Rps18-ps5 40S ribosomal protein S18, Mus musculus

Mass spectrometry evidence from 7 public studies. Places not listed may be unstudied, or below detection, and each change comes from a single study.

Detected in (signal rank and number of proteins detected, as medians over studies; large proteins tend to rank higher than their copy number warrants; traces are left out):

intestinal crypts | rank 100 of 4100 (1 study)
AML12 cells | rank 280 of 4100 (1 study)
reticulocytes | rank 270 of 2000 (1 study)
superior mesenteric artery | rank 380 of 2400 (1 study)
KP-1 cells | rank 570 of 3600 (1 study)
KPK cells | rank 610 of 3700 (1 study)
olfactory bulb | rank 810 of 2800 (1 study)

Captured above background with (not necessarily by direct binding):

Smarca5-FLAG pull-down vs untagged wild-type control pull-down, in anti-FLAG pull-downs from nuclear lysates of mouse embryonic stem cells: 4.3-fold (n=3)